Plasmodium falciparum PF3D7_1118500 (Nucleolar protein 56)

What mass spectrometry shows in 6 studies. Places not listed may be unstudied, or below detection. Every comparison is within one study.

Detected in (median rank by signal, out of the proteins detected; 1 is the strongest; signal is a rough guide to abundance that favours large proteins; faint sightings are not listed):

gametocytes — no. 200 of 4300 (1 study)
cultured cells — no. 410 of 3800 (2 studies, 250 to 570)
asexual blood stage (Plasmodium falciparum with Homo sapiens) — no. 610 of 5900 (1 study)
cultured cells (Plasmodium falciparum with Homo sapiens) — no. 690 of 2500 (1 study)
stage V gametocytes — no. 1100 of 2300 (1 study)

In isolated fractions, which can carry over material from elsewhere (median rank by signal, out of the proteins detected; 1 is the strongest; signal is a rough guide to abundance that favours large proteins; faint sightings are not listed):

gametocytes, 25-35% sucrose fraction — no. 360 of 1600 (1 study)